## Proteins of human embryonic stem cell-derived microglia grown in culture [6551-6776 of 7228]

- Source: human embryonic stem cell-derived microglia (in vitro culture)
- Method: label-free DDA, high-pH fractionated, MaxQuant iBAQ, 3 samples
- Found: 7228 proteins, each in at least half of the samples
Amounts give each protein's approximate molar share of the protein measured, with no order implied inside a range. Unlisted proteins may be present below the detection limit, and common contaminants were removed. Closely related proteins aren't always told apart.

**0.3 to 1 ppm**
Gene name,Accession
ABHD5,Q8WTS1
ABL2,P42684
ACOT2,P49753
ACP6,Q9NPH0
ADAT3,Q96EY9
AFF1,P51825
AFMID,Q63HM1
AGTPBP1,Q9UPW5
AHNAK2,Q8IVF2
AKNA,Q7Z591
ALKBH1,Q13686
ANKIB1,Q9P2G1
ANKRD50,Q9ULJ7
ANTXR1,Q9H6X2
APC,P25054
ARID1B,Q8NFD5
ARID4B,Q4LE39
ARV1,Q9H2C2
ATF7,P17544
ATP23,Q9Y6H3
BANP,Q8N9N5
BAZ2B,Q9UIF8
BPTF,Q12830
C1orf43,Q9BWL3
CASC3,O15234
CASKIN2,Q8WXE0
CASP2,P42575
CAVIN1,Q6NZI2
CCNB1,P14635
CDK5RAP1,Q96SZ6
CDK6,Q00534
CENPA,P49450
CEP135,Q66GS9
CEP192,Q8TEP8
CEP350,Q5VT06
CEP44,Q9C0F1
CHD1,O14646
CIP2A,Q8TCG1
CLIC6,Q96NY7
CMIP,Q8IY22
CNNM4,Q6P4Q7
COL4A2,P08572
COL4A5,P29400
CRISPLD2,Q9H0B8
CTH,P32929
CTU2,Q2VPK5
CUL9,Q8IWT3
CYTH2,Q99418
DENND1B,Q6P3S1
DENND4A,Q7Z401
DGCR8,Q8WYQ5
DHX58,Q96C10
DNAJA4,Q8WW22
DNM1,Q05193
DPY19L3,Q6ZPD9
DST,Q03001
DUSP6,Q16828
DUSP7,Q16829
EEF1AKMT2,Q5JPI9
EFCAB14,O75071
EGFL7,Q9UHF1
ELAC1,Q9H777
EML1,O00423
ENPP1,P22413
ENPP4,Q9Y6X5
EP300,Q09472
ESRRA,P11474
FAM98C,Q17RN3
FBXO42,Q6P3S6
FBXW5,Q969U6
FEM1B,Q9UK73
FRA10AC1,Q70Z53
GAB3,Q8WWW8
GAN,Q9H2C0
GAS2L3,Q86XJ1
GLT8D1,Q68CQ7
GPATCH1,Q9BRR8
GRID2,O43424
GTPBP3,Q969Y2
HAUS1,Q96CS2
HAUS3,Q68CZ6
HAUS4,Q9H6D7
HAUS8,Q9BT25
HECTD4,Q9Y4D8
HGF,P14210
HLCS,P50747
HPS1,Q92902
HSPA2,P54652
HYI,Q5T013
IFRD2,Q12894
ITGA7,Q13683
ITPKC,Q96DU7
ITPR3,Q14573
KAT5,Q92993
KDM5C,P41229
KHDC4,Q7Z7F0
KIF13A,Q9H1H9
KIF1C,O43896
KIF2C,Q99661
KIFC3,Q9BVG8
KLHDC10,Q6PID8
KRIT1,O00522
LDB1,Q86U70
LSR,Q86X29
MACO1,Q8N5G2
MAN1C1,Q9NR34
MAP1A,P78559
MAP3K11,Q16584
MAP3K4,Q9Y6R4
MARCHF6,O60337
MAST2,Q6P0Q8
MDFIC,Q9P1T7
METTL25,Q8N6Q8
MIER1,Q8N108
MMADHC,Q9H3L0
MPEG1,Q2M385
MTA3,Q9BTC8
MTMR2,Q13614
MTNAP1,Q9BSJ5
MTO1,Q9Y2Z2
NCCRP1,Q6ZVX7
NCOA3,Q9Y6Q9
NCOR2,Q9Y618
NDC80,O14777
NDEL1,Q9GZM8
NEBL,O76041
NFATC2IP,Q8NCF5
NHSL1,Q5SYE7
NMT2,O60551
NOL8,Q76FK4
NOPCHAP1,Q8N5I9
NOTCH2,Q04721
OSBPL7,Q9BZF2
OTUB2,Q96DC9
OTUD1,Q5VV17
PAN2,Q504Q3
PAN3,Q58A45
PCDHGA10,Q9Y5H3
PCGF6,Q9BYE7
PCNT,O95613
PDSS1,Q5T2R2
PHF23,Q9BUL5
PHLDB1,Q86UU1
PIEZO1,Q92508
PIGA,P37287
PIGQ,Q9BRB3
PLCL1,Q15111
PMS2,P54278
POLR3A,O14802
POMK,Q9H5K3
POMT1,Q9Y6A1
POU2F2,P09086
PPFIBP1,Q86W92
PRKAR2B,P31323
PRKRIP1,Q9H875
PRMT6,Q96LA8
PRRC2B,Q5JSZ5
PXDN,Q92626
R3HDM1,Q15032
RANBP6,O60518
RASSF1,Q9NS23
RBM23,Q86U06
RC3H1,Q5TC82
RCHY1,Q96PM5
RFX5,P48382
RIC1,Q4ADV7
RIOX2,Q8IUF8
RNF10,Q8N5U6
RPS6KA5,O75582
RSBN1,Q5VWQ0
SAMD1,Q6SPF0
SAMD4A,Q9UPU9
SDHAF2,Q9NX18
SERINC3,Q13530
SETD1A,O15047
SH2D3C,Q8N5H7
SH3BP5,O60239
SIPA1L1,O43166
SLC25A51,Q9H1U9
SMURF1,Q9HCE7
SNX19,Q92543
SP2,Q02086
SRBD1,Q8N5C6
SRGAP3,O43295
STARD13,Q9Y3M8
STK11,Q15831
SUFU,Q9UMX1
SVIL,O95425
SYNE2,Q8WXH0
SZT2,Q5T011
TAB3,Q8N5C8
TAF5L,O75529
TAF8,Q7Z7C8
TANC2,Q9HCD6
TAPT1,Q6NXT6
TBC1D9,Q6ZT07
TCAF1,Q9Y4C2
TDRD3,Q9H7E2
TECPR2,O15040
TGFBR2,P37173
THADA,Q6YHU6
TIGD4,Q8IY51
TLK1,Q9UKI8
TNFRSF21,O75509
TOP3B,O95985
TRIM24,O15164
TSR3,Q9UJK0
TTC17,Q96AE7
TTI1,O43156
UAP1,Q16222
UBXN8,O00124
URGCP,Q8TCY9
USP32,Q8NFA0
USP48,Q86UV5
WASF1,Q92558
WIZ,O95785
ZBTB34,Q8NCN2
ZC3H13,Q5T200
ZDHHC13,Q8IUH4
ZNF106,Q9H2Y7
ZNF280C,Q8ND82
ZNF281,Q9Y2X9
ZNF316,A6NFI3
ZNF579,Q8NAF0
ZNF592,Q92610
ZRSR2/ZRSR2P1,Q15696